Title: rplK, Large ribosomal subunit protein uL11, Cupriavidus metallidurans

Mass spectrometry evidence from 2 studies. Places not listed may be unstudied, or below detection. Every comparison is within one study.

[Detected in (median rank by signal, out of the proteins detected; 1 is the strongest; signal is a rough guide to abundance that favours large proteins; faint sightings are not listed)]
  cultured cells  #420 of 1900 (2 studies, 340 to 500)

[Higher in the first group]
  copper ions (3 days) vs untreated [Cupriavidus metallidurans CH34 cells in mineral water]: 2.3x (n=3)
  copper ions (4 days) vs untreated [Cupriavidus metallidurans CH34 cells in mineral water]: 4.5x (n=3)